Title: Achl Achilles, isoform A in Drosophila melanogaster [A1Z9R1]

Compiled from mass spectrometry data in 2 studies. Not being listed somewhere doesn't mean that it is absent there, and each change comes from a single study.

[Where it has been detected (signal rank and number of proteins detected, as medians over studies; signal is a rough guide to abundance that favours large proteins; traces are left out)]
  prepupa | rank 1100 of 6900 (1 study)

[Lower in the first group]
  Lsp2 RNAi vs lacZ RNAi control, in adult female Drosophila melanogaster at day 4: 1.7-fold (n=6)
  salm knockdown vs wild type, in indirect flight muscles of adult Drosophila melanogaster: 1.6-fold (n=2)